# ALO1 D-arabinono-1,4-lactone oxidase, Saccharomyces cerevisiae

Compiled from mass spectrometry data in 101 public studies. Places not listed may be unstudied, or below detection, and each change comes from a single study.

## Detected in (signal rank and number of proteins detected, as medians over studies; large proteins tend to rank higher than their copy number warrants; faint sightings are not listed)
- cultured cells — rank 620 of 3000 (83 studies, middle half 540 to 780)
- colonies — rank 640 of 2500 (1 study)
- meiotic cells — rank 740 of 2600 (1 study)

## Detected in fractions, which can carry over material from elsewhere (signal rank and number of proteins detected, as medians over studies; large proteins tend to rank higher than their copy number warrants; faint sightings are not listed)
- cultured cells, mitochondria — rank 88 of 2600 (7 studies, 66 to 340)
- cultured cells, vacuolar membrane — rank 90 of 2600 (1 study)
- cultured cells, 3,000 g pellet — rank 210 of 3900 (1 study)
- cultured cells, 1,000 g pellet — rank 250 of 3900 (1 study)
- cultured cells, nucleus — rank 250 of 3400 (2 studies, 170 to 320)
- cultured cells, insoluble fraction — rank 270 of 3000 (2 studies, 250 to 280)
- cultured cells, ER membranes, Elo3 immunoisolation — rank 260 of 2100 (1 study)
- cultured cells, carbonate-washed membranes — rank 360 of 2900 (1 study)
- cultured cells, vacuoles — rank 300 of 1600 (2 studies, 290 to 300)
- cultured cells, 6,000 g pellet — rank 510 of 4000 (1 study)
- cultured cells, ER membranes, Rtn1 immunoisolation — rank 390 of 1600 (1 study)
- cultured cells, soluble fraction — rank 500 of 1800 (1 study)
- cultured cells, crude membranes — rank 780 of 3500 (1 study)

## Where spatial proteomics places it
- mitochondrion — yeast cells

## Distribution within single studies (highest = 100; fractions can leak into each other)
- fractions of cultured cells: ER membranes, Rtn1 immunoisolation 100, carbonate-washed membranes 63, crude membranes 31, whole 21
- fractions of cultured cells: 3,000 g pellet 100, 1,000 g pellet 81, 6,000 g pellet 29, 12,000 g pellet 4, down to 24,000 g pellet 1

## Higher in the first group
- Saccharomyces cerevisiae chemostat cultures at dilution rate 0.2 per hour | nitrogen limitation (C/N 30) vs carbon limitation | 1.6-fold (n=2)
- Saccharomyces cerevisiae chemostat cultures at dilution rate 0.2 per hour | nitrogen limitation (C/N 50) vs carbon limitation | 2.3-fold (n=2)
- Saccharomyces cerevisiae chemostat cultures at dilution rate 0.2 per hour | nitrogen limitation (C/N 115) vs carbon limitation | 2.7-fold (n=2)

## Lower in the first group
- diploid SK1 budding yeast cells | 10 h vs 0 h in sporulation medium | 1.7-fold (n=3)
- clarified lysate of Saccharomyces cerevisiae BY4742 cells from log-phase culture | desiccated and rehydrated soluble fraction vs total lysate | 2.3-fold (n=3)

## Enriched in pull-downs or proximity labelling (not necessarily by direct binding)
- anti-GFP pull-downs from phosphate-starved (8 h) Saccharomyces cerevisiae cells | Atg11-3GFP pull-down vs GFP alone | quantified only in Atg11-GFP (n=4)
- anti-ALFA pull-downs from Saccharomyces cerevisiae cells | ALFA-tagged Lcb1 lacking transmembrane helix 1 pull-down vs untagged control pull-down | 3-fold (n=3)
- anti-FLAG pull-downs from Saccharomyces cerevisiae YPH499 cells | FLAG-Tom40(beta2-19) pull-down vs wild type with no FLAG-tagged bait | 4.6-fold (n=3)
- streptavidin pull-downs of biotinylated proteins from isolated mitochondria of Saccharomyces cerevisiae | intermembrane space APEX vs no APEX, wild type | quantified only in WT IMS-APEX (n=4)

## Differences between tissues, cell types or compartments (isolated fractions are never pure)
- Saccharomyces cerevisiae cells expressing Elo3 bait grown in SCD complete medium | Elo3-isolated ER membranes vs whole cell lysate | 7.8-fold higher (n=3)
- Saccharomyces cerevisiae cells expressing Rtn1 bait grown in SCD complete medium | Rtn1-isolated ER membranes vs whole cell lysate | 7.5-fold higher (n=3)

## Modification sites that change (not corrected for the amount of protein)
- S378 phosphorylation (P54783): Saccharomyces cerevisiae cells grown in SD medium | 8 days of starvation vs exponential growth, both untreated | quantified only in day 8 untreated (n=3)